Plasmodium falciparum PF3D7_1445400 (Protein serine/threonine kinase-1)

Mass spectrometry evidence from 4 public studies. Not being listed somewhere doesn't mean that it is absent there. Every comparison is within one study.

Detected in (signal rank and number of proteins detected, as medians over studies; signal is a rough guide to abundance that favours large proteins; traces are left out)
asexual blood stage (Plasmodium falciparum with Homo sapiens) [no. 2200 of 5900 (1 study)]
cultured cells [no. 1700 of 3800 (2 studies, 1500 to 2000)]
cultured cells (Plasmodium falciparum with Homo sapiens) [no. 1600 of 2500 (1 study)]
gametocytes [no. 2400 of 4300 (1 study)]

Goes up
GID2 knockout vs wild type, in Plasmodium falciparum parasites in cultured human red blood cells, whole cell lysate: 1.5× (n=5)